CL 16:0_18:1_18:2_18:2

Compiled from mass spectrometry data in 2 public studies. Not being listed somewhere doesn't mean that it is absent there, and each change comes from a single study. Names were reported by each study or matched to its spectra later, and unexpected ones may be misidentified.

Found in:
- kidney (Mus musculus) — 2 studies
- adrenal gland (Mus musculus) — 1 study
- brown adipose tissue (Mus musculus) — 1 study
- liver (Mus musculus) — 1 study

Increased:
- Fads2 knockout vs wild type [brown adipose tissue of 8-10 week old male C57BL/6J mice]: 2.9x (n=3)